# Rattus norvegicus SR-related and CTD-associated factor 4 (Scaf4) [Q63627]

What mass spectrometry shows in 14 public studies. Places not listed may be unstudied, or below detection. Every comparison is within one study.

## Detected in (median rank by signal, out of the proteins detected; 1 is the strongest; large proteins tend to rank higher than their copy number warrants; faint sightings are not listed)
INS-1 832/13 cells	#770 of 3200 (1 study)
neurointermediate lobe of pituitary	#2800 of 7400 (2 studies, 2000 to 3600)
INS-1E cells	#2800 of 6300 (2 studies, 1200 to 4300)
testis	#2700 of 5600 (1 study)
NR8383 cells	#2900 of 6000 (1 study)
INS-1 cells	#2800 of 5000 (1 study)
hippocampus	#3600 of 6800 (2 studies, 3000 to 4200)
kidney	#4200 of 7300 (3 studies, 3500 to 4400)
lung	#4400 of 7600 (2 studies, 3200 to 5600)
heart primordium	#4600 of 7200 (1 study)

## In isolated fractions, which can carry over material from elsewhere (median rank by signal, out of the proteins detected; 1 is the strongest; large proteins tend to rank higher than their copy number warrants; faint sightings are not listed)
INS-1E cells, membranes	#2000 of 9300 (1 study)

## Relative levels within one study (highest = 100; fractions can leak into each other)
fractions of INS-1E cells: membranes 100, whole 30, nucleus 27, cytoplasm 5

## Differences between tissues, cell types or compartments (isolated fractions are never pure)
cytoplasm vs total lysate — Rattus norvegicus INS-1E cells — 8.3× lower (n=3)
membrane fraction vs total lysate — Rattus norvegicus INS-1E cells — 2.6× higher (n=3)
testis vs kidney — Rattus norvegicus — 1.8× higher (n=4)